MGAL_10B083983 (dihydropyrimidinase), Mytilus galloprovincialis

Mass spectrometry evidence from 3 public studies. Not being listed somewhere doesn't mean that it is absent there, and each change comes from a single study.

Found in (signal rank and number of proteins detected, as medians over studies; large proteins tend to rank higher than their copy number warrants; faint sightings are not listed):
gill — rank 160 of 3600 (1 study)
hemocytes — rank 350 of 1100 (1 study)
oocytes — rank 1600 of 2700 (1 study)